eIF4H1 Eukaryotic translation initiation factor 4H in Drosophila melanogaster

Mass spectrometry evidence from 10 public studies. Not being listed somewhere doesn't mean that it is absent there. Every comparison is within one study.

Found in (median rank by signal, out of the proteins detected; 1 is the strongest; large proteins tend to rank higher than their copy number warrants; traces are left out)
prepupa	rank 900 of 6900 (1 study)
larva	rank 790 of 5100 (2 studies, 710 to 880)
head	rank 860 of 5100 (2 studies, 730 to 980)
whole body	rank 1000 of 4300 (2 studies)
flight muscle	rank 1000 of 2200 (1 study)

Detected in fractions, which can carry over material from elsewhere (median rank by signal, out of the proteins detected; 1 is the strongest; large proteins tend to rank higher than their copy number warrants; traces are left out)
Kc167 cells, nucleus	rank 700 of 3600 (1 study)
brain, mitochondria	rank 600 of 2000 (1 study)

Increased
salm knockdown vs wild type, in indirect flight muscles of adult Drosophila melanogaster: 1.5-fold (n=2)
Acetobacter recolonization vs germ-free, in whole Drosophila melanogaster flies: 1.8-fold (n=3)

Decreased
germ-free vs conventionally reared, in whole Drosophila melanogaster flies: 1.8-fold (n=3)

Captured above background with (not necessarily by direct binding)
cytosolic V5-TurboID vs lacZ without TurboID, in NeutrAvidin pull-downs of biotinylated proteins from fat body of Drosophila melanogaster larvae 0 h after wing imaginal disc ablation: 5.2-fold (n=3)
cytosolic V5-TurboID vs lacZ without TurboID, in NeutrAvidin pull-downs of biotinylated proteins from fat body of non-ablated Drosophila melanogaster larvae, sampled at the 0 h time point: 14-fold (n=3)

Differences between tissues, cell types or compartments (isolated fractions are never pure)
jump muscle vs flight muscle, in Drosophila melanogaster: 1.8-fold higher (n=2)